Tb927.1.880 – Midasin, putative in Trypanosoma brucei

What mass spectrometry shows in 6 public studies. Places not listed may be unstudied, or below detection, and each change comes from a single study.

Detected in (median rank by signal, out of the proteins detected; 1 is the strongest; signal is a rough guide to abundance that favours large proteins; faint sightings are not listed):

* cultured cells	rank 1400 of 3700 (3 studies, 520 to 2100)
* bloodstream form	rank 1600 of 3900 (1 study)
* bloodstream-form parasites (Trypanosoma brucei brucei with Mus musculus)	rank 2300 of 5300 (1 study)

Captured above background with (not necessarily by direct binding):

* Y14-TurboID pull-down vs parental control [streptavidin pull-downs from soluble fraction of Trypanosoma brucei procyclic cells]: quantified only in Y14 (n=2)